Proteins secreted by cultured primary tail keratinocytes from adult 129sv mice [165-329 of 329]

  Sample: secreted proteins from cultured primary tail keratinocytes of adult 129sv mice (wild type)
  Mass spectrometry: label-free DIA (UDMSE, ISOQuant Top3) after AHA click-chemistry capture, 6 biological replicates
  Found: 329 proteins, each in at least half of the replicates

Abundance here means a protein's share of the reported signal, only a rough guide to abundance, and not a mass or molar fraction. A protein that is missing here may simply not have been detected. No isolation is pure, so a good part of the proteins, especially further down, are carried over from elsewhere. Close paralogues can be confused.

  Protein disulfide-isomerase A3 (Pdia3): 0.11%, annotated in: endoplasmic reticulum and melanosome
  Gamma-interferon-inducible lysosomal thiol reductase (Ifi30): 0.11%, annotated in: secreted and lysosome
  Nidogen-1 (Nid1): 0.11%, annotated in: secreted and extracellular space
  Pigment epithelium-derived factor (Serpinf1): 0.11%, annotated in: secreted and melanosome
  Ribonuclease T2-A (Rnaset2a): 0.11%, annotated in: secreted and lysosome
  Hepatocyte growth factor activator serine protease (Hgfac): 0.11%, annotated in: secreted
  Myosin regulatory light chain 12B (Myl12b): 0.11%
  CCN family member 1 (Ccn1): 0.11%, annotated in: secreted
  Prolactin-2C5 (Prl2c5): 0.11%, annotated in: secreted
  Laminin subunit beta-1 (Lamb1): 0.11%, annotated in: secreted and extracellular space
  Annexin A3 (Anxa3): 0.1%
  H-2 class I histocompatibility antigen, Q9 alpha chain (H2-Q9): 0.097%, annotated in: membrane
  Nesprin-1 (Syne1): 0.095%, annotated in: nucleus and cytoplasm
  14-3-3 protein theta (Ywhaq): 0.093%, annotated in: cytoplasm
  Filamin-A (Flna): 0.092%, annotated in: cytoplasm and cell cortex
  Mesothelin (Msln): 0.09%, annotated in: cell membrane and Golgi
  Macrophage migration inhibitory factor (Mif): 0.09%, annotated in: secreted and cytoplasm
  Calponin-2 (Cnn2): 0.089%
  Immunoglobulin superfamily member 8 (Igsf8): 0.088%, annotated in: cell membrane
  Adenylyl cyclase-associated protein 1 (Cap1): 0.086%, annotated in: cell membrane
  Transitional endoplasmic reticulum ATPase (Vcp): 0.085%, annotated in: cytoplasm and cytosol
  Procollagen-lysine,2-oxoglutarate 5-dioxygenase 2 (Plod2): 0.085%, annotated in: rough endoplasmic reticulum membrane
  14-3-3 protein epsilon (Ywhae): 0.084%, annotated in: nucleus and cytoplasm
  Thioredoxin (Txn): 0.084%, annotated in: nucleus and cytoplasm
  Inhibitor of carbonic anhydrase (Inhca): 0.083%, annotated in: secreted
  Cadherin-3 (Cdh3): 0.082%, annotated in: cell membrane
  Prelamin-A/C (Lmna): 0.082%, annotated in: nucleus and nucleoplasm
  Galectin-1 (Lgals1): 0.082%, annotated in: secreted and extracellular space
  Protein jagged-1 (Jag1): 0.082%, annotated in: membrane and cell membrane
  Proactivator polypeptide-like 1 (Psapl1): 0.081%, annotated in: secreted
  Serine protease 23 (Prss23): 0.079%, annotated in: secreted
  Low-density lipoprotein receptor (Ldlr): 0.078%, annotated in: cell membrane and membrane
  Ezrin (Ezr): 0.077%, annotated in: apical cell membrane and cell projection
  Keratin, type II cytoskeletal 6A (Krt6a): 0.076%
  Nucleoside diphosphate kinase A (Nme1): 0.075%, annotated in: cytoplasm and nucleus
  LIM and SH3 domain protein 1 (Lasp1): 0.075%, annotated in: cytoplasm and cell cortex
  Myosin light polypeptide 6 (Myl6): 0.073%
  Platelet-activating factor acetylhydrolase (Pla2g7): 0.072%, annotated in: secreted and extracellular space
  Tropomyosin alpha-3 chain (Tpm3): 0.072%, annotated in: cytoplasm and cytoskeleton
  Rho-related GTP-binding protein RhoE (Rnd3): 0.071%, annotated in: Golgi
  Interleukin-23 subunit alpha (Il23a): 0.071%, annotated in: secreted
  EGF-containing fibulin-like extracellular matrix protein 2 (Efemp2): 0.07%, annotated in: secreted and extracellular space
  Protein FAM3C (Fam3c): 0.07%, annotated in: secreted and cytoplasmic vesicle
  Histone H4 (H4c1): 0.069%, annotated in: nucleus and chromosome
  Bone morphogenetic protein 1 (Bmp1): 0.068%, annotated in: Golgi and secreted
  Myosin-10 (Myh10): 0.067%, annotated in: cell projection and lamellipodium
  Serine protease 27 (Prss27): 0.067%, annotated in: secreted
  Acid ceramidase (Asah1): 0.067%, annotated in: lysosome and secreted
  Fibrous sheath-interacting protein 2 (Fsip2): 0.066%
  Triosephosphate isomerase (Tpi1): 0.066%, annotated in: cytoplasm
  Lactadherin (Mfge8): 0.065%, annotated in: membrane and secreted
  Alpha-actinin-3 (Actn3): 0.064%
  L-lactate dehydrogenase B chain (Ldhb): 0.064%, annotated in: cytoplasm and mitochondrion
  Heterogeneous nuclear ribonucleoproteins A2/B1 (Hnrnpa2b1): 0.063%, annotated in: nucleus and nucleoplasm
  Fibulin-5 (Fbln5): 0.062%, annotated in: secreted and extracellular space
  Tumor necrosis factor ligand superfamily member 15 (Tnfsf15): 0.061%, annotated in: membrane
  Cofilin-2 (Cfl2): 0.061%, annotated in: nucleus and cytoplasm
  Endothelin-2 (Edn2): 0.061%, annotated in: secreted
  Glyceraldehyde-3-phosphate dehydrogenase, testis-specific (Gapdhs): 0.06%, annotated in: cytoplasm
  Heterogeneous nuclear ribonucleoprotein H (Hnrnph1): 0.059%, annotated in: nucleus and nucleoplasm
  Phosphoglycerate kinase 1 (Pgk1): 0.058%, annotated in: cytoplasm and cytosol
  Tropomyosin beta chain (Tpm2): 0.058%, annotated in: cytoplasm and cytoskeleton
  Transketolase (Tkt): 0.058%
  Desmocollin-2 (Dsc2): 0.058%, annotated in: cell membrane and cell junction
  ADP-ribosylation factor 1 (Arf1): 0.057%, annotated in: Golgi and synapse
  Tubulin beta-3 chain (Tubb3): 0.057%, annotated in: cytoplasm and cytoskeleton
  Extracellular matrix protein 1 (Ecm1): 0.056%, annotated in: secreted and extracellular space
  Beta-1,4-galactosyltransferase 1 (B4galt1): 0.056%, annotated in: Golgi and cell membrane
  Epidermal growth factor receptor (Egfr): 0.054%, annotated in: cell membrane and endoplasmic reticulum
  Histone H3.3 (H3-3a): 0.054%, annotated in: nucleus and chromosome
  L-lactate dehydrogenase A chain (Ldha): 0.053%, annotated in: cytoplasm
  Keratin, type I cytoskeletal 14 (Krt14): 0.052%, annotated in: cytoplasm and nucleus
  Heterogeneous nuclear ribonucleoprotein K (Hnrnpk): 0.052%, annotated in: cytoplasm and nucleus
  Filamin-B (Flnb): 0.051%, annotated in: cytoplasm and cell cortex
  Heterogeneous nuclear ribonucleoprotein A1 (Hnrnpa1): 0.05%, annotated in: nucleus and cytoplasm
  Beta-nerve growth factor (Ngf): 0.05%, annotated in: secreted and endosome lumen
  Tubulin beta-5 chain (Tubb5): 0.049%, annotated in: cytoplasm and cytoskeleton
  Cartilage oligomeric matrix protein (Comp): 0.049%, annotated in: secreted and extracellular space
  Metallothionein-1 (Mt1): 0.049%
  Protein CTLA-2-alpha (Ctla2a): 0.049%, annotated in: secreted
  Junction plakoglobin (Jup): 0.048%, annotated in: cell junction and adherens junction
  Dyslexia-associated protein KIAA0319-like protein (Kiaa0319l): 0.048%, annotated in: cytoplasmic granule membrane and Golgi
  Peroxiredoxin-1 (Prdx1): 0.047%, annotated in: cytoplasm
  Multifunctional procollagen lysine hydroxylase and glycosyltransferase LH3 (Plod3): 0.046%, annotated in: rough endoplasmic reticulum and endoplasmic reticulum
  Multiple inositol polyphosphate phosphatase 1 (Minpp1): 0.045%, annotated in: endoplasmic reticulum and secreted
  Catenin alpha-1 (Ctnna1): 0.045%, annotated in: cytoplasm and cytoskeleton
  Meteorin-like protein (Metrnl): 0.045%, annotated in: secreted
  Keratin, type I cytoskeletal 17 (Krt17): 0.044%, annotated in: cytoplasm
  Chloride intracellular channel protein 4 (Clic4): 0.044%, annotated in: cytoplasm and cytoskeleton
  Macrophage-capping protein (Capg): 0.044%, annotated in: nucleus and cytoplasm
  Phosphoglycerate mutase 1 (Pgam1): 0.044%
  Farnesyl pyrophosphate synthase (Fdps): 0.043%, annotated in: cytoplasm
  Procollagen-lysine,2-oxoglutarate 5-dioxygenase 1 (Plod1): 0.043%, annotated in: rough endoplasmic reticulum membrane
  Beta-actin-like protein 2 (Actbl2): 0.042%, annotated in: cytoplasm and cytoskeleton
  Small ribosomal subunit protein eS1 (Rps3a): 0.042%, annotated in: cytoplasm and nucleus
  Receptor-type tyrosine-protein phosphatase F (Ptprf): 0.041%, annotated in: membrane
  Protein disulfide-isomerase (P4hb): 0.04%, annotated in: endoplasmic reticulum and melanosome
  Keratin, type II cytoskeletal 75 (Krt75): 0.04%
  Stromelysin-2 (Mmp10): 0.04%, annotated in: secreted and extracellular space
  C-X-C motif chemokine 16 (Cxcl16): 0.04%, annotated in: membrane
  Latent-transforming growth factor beta-binding protein 1 (Ltbp1): 0.039%, annotated in: secreted and extracellular space
  Tumor necrosis factor receptor superfamily member 27 (Eda2r): 0.038%, annotated in: membrane
  Lactoylglutathione lyase (Glo1): 0.038%
  Tartrate-resistant acid phosphatase type 5 (Acp5): 0.038%, annotated in: lysosome
  Tubulin beta-4B chain (Tubb4b): 0.037%, annotated in: cytoplasm and cytoskeleton
  Ly6/PLAUR domain-containing protein 3 (Lypd3): 0.037%, annotated in: cell membrane
  Septin-2 (Septin2): 0.037%, annotated in: cytoplasm and cytoskeleton
  Calponin-3 (Cnn3): 0.037%
  Keratin, type II cytoskeletal 73 (Krt73): 0.036%
  PDZ and LIM domain protein 5 (Pdlim5): 0.035%, annotated in: postsynaptic density and presynapse
  Ribosome quality control complex subunit NEMF (Nemf): 0.035%, annotated in: cytoplasm and cytosol
  Microtubule-associated protein RP/EB family member 1 (Mapre1): 0.035%, annotated in: cytoplasm and cytoskeleton
  Endoplasmic reticulum resident protein 44 (Erp44): 0.035%, annotated in: endoplasmic reticulum
  Eukaryotic initiation factor 4A-I (Eif4a1): 0.034%, annotated in: cytoplasm and perinuclear region
  Rab GDP dissociation inhibitor beta (Gdi2): 0.034%, annotated in: cytoplasm and membrane
  Malate dehydrogenase, mitochondrial (Mdh2): 0.033%, annotated in: mitochondrion
  Annexin A8 (Anxa8): 0.033%
  Pro-cathepsin H (Ctsh): 0.032%, annotated in: lysosome
  14-3-3 protein beta/alpha (Ywhab): 0.032%, annotated in: cytoplasm and melanosome
  Peroxiredoxin-6 (Prdx6): 0.032%, annotated in: cytoplasm and lysosome
  Endoplasmin (Hsp90b1): 0.032%, annotated in: endoplasmic reticulum and sarcoplasmic reticulum lumen
  Keratin, type II cytoskeletal 71 (Krt71): 0.031%, annotated in: cytoplasm and cytoskeleton
  Large ribosomal subunit protein P1 (Rplp1): 0.031%
  Fibulin-2 (Fbln2): 0.03%, annotated in: secreted and extracellular space
  Heterogeneous nuclear ribonucleoprotein F (Hnrnpf): 0.03%, annotated in: nucleus and nucleoplasm
  Renin receptor (Atp6ap2): 0.029%, annotated in: endoplasmic reticulum and lysosome
  Thioredoxin domain-containing protein 17 (Txndc17): 0.028%, annotated in: cytoplasm
  C-C motif chemokine 5 (Ccl5): 0.028%, annotated in: secreted
  Actin-related protein 2/3 complex subunit 4 (Arpc4): 0.027%, annotated in: cytoplasm and cytoskeleton
  Tropomyosin alpha-4 chain (Tpm4): 0.027%, annotated in: cytoplasm and cytoskeleton
  UDP-glucuronic acid decarboxylase 1 (Uxs1): 0.025%, annotated in: Golgi
  Tripeptidyl-peptidase 1 (Tpp1): 0.024%, annotated in: lysosome and melanosome
  Heat shock 70 kDa protein 1-like (Hspa1l): 0.024%
  Elongation factor 1-beta (Eef1b): 0.024%
  Carboxypeptidase B2 (Cpb2): 0.024%, annotated in: secreted
  Keratin, type I cytoskeletal 18 (Krt18): 0.023%, annotated in: nucleus and cytoplasm
  Galectin-3-binding protein (Lgals3bp): 0.023%, annotated in: secreted and extracellular space
  Rho GDP-dissociation inhibitor 1 (Arhgdia): 0.022%, annotated in: cytoplasm
  Actin-related protein 2/3 complex subunit 3 (Arpc3): 0.022%, annotated in: cytoplasm and cytoskeleton
  Interleukin-24 (Il24): 0.022%, annotated in: secreted
  Gamma-glutamyl hydrolase (Ggh): 0.022%, annotated in: secreted and extracellular space
  72 kDa type IV collagenase (Mmp2): 0.022%, annotated in: secreted and extracellular space
  Transforming protein RhoA (Rhoa): 0.02%, annotated in: cell membrane and cytoplasm
  Ephrin type-A receptor 4 (Epha4): 0.02%, annotated in: cell membrane and cell projection
  Retinoid-inducible serine carboxypeptidase (Scpep1): 0.02%, annotated in: secreted
  Tubulin alpha-4A chain (Tuba4a): 0.02%, annotated in: cytoplasm and cytoskeleton
  14-3-3 protein eta (Ywhah): 0.02%, annotated in: cytoplasm
  Rab GDP dissociation inhibitor alpha (Gdi1): 0.018%, annotated in: cytoplasm and Golgi
  Peroxiredoxin-4 (Prdx4): 0.018%, annotated in: cytoplasm and endoplasmic reticulum
  Serpin B5 (Serpinb5): 0.017%, annotated in: secreted and extracellular space
  Glypican-1 (Gpc1): 0.017%, annotated in: cell membrane and endosome
  H-2 class I histocompatibility antigen, Q8 alpha chain (H2-Q8): 0.015%, annotated in: membrane
  Syntenin-2 (Sdcbp2): 0.014%, annotated in: cytoplasm and nucleus
  Transforming growth factor-beta-induced protein ig-h3 (Tgfbi): 0.013%, annotated in: secreted and extracellular space
  N-acetylglucosamine-1-phosphotransferase subunit gamma (Gnptg): 0.011%, annotated in: secreted and Golgi
  Keratin, type I cytoskeletal 15 (Krt15): 0.011%
  Serine/threonine-protein kinase 31 (Stk31): 0.0098%
  Keratin, type I cytoskeletal 16 (Krt16): 0.0095%
  Keratin, type II cytoskeletal 74 (Krt74): 0.0092%
  Keratin, type II cytoskeletal 8 (Krt8): 0.008%, annotated in: cytoplasm and nucleus
  Chitotriosidase-1 (Chit1): 0.0076%, annotated in: secreted and lysosome
  Keratin, type II cytoskeletal 4 (Krt4): 0.0068%
  Phospholipid transfer protein (Pltp): 0.005%, annotated in: secreted and nucleus
  Keratin, type II cytoskeletal 1 (Krt1): 0.0045%, annotated in: cell membrane and cytoplasm
  Fatty acid-binding protein 5 (Fabp5): 0.0043%, annotated in: cytoplasm and nucleus